== PF1199 hypothetical protein PF1199, Pyrococcus furiosus ==

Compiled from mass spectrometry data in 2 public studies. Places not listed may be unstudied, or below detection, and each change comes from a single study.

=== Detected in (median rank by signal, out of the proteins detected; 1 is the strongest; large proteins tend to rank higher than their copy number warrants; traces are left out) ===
cultured cells — no. 44 of 780 (2 studies, 24 to 63)

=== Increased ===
severe heat shock (1 h) vs control — Pyrococcus furiosus DSM 3638 cells — 1.8x (n=2)
severe heat shock (2 h) vs control — Pyrococcus furiosus DSM 3638 cells — 2.1x (n=2)